Danio rerio cox5ab (Cytochrome c oxidase subunit 5A, mitochondrial)

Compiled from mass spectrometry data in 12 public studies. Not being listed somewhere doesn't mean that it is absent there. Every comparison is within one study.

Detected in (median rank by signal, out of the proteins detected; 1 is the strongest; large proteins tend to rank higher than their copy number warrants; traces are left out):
  ventricle  no. 100 of 5000 (1 study)
  atrium  no. 150 of 5300 (1 study)
  heart atrium  no. 84 of 830 (1 study)
  heart  no. 130 of 1200 (1 study)
  medulla oblongata  no. 100 of 580 (1 study)
  heart ventricle  no. 89 of 440 (1 study)
  tectum and habenula  no. 150 of 720 (1 study)
  eye  no. 330 of 2700 (1 study)
  liver  no. 360 of 3000 (2 studies, 230 to 480)
  larval trunk  no. 500 of 5700 (1 study)
  telencephalon  no. 200 of 700 (1 study)
  testis  no. 590 of 1100 (1 study)
  embryo  no. 1300 of 3800 (1 study)
  PAC2 cells  no. 2800 of 6400 (1 study)
  sperm  no. 2800 of 4700 (1 study)

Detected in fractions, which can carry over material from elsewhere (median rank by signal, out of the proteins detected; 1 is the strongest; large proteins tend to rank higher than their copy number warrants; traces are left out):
  heart ventricle, half-decellularized extracellular matrix  no. 110 of 370 (1 study)

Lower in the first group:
  bbs1 knockout vs wild type — whole eyes of adult zebrafish — 2.3× (n=4)